Xenopus tropicalis UMP-CMP kinase (cmpk1) [Q28H12]

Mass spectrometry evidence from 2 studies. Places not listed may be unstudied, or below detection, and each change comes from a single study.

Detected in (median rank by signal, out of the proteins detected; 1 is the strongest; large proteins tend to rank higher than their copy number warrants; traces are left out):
* embryo; no. 340 of 1900 (1 study)
* toe tip; no. 660 of 2300 (1 study)
* back skin; no. 880 of 2100 (1 study)
* toe tip with claw; no. 950 of 2100 (1 study)